NP_001264641.1 – copper transport protein ATOX1, Gallus gallus

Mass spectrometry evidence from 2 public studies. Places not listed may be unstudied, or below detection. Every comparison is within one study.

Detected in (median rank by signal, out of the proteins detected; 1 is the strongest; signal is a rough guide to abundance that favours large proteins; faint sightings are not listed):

- egg tooth: no. 740 of 1400 (1 study)
- upper beak epithelium: no. 820 of 1500 (1 study)
- DF-1 cells (Gallus gallus with Infectious bursal disease virus): no. 1900 of 2900 (1 study)